Title: Zea mays LOC100217069, Nascent polypeptide-associated complex subunit alpha-like protein 3

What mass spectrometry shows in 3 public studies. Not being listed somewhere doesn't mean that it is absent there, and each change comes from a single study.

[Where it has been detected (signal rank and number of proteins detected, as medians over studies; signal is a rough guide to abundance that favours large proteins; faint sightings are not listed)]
- leaf — rank 420 of 1500 (1 study)
- root — rank 420 of 1000 (3 studies, 280 to 440)

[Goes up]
- PEG osmotic stress vs control in tolerant line — leaves of popcorn maize seedlings of the osmotic-tolerant inbred line 1824-2 — 1.6x (n=3)
- PEG osmotic stress vs control in sensitive line — leaves of popcorn maize seedlings of the osmotic-sensitive inbred line 1877-3 — 1.8x (n=3)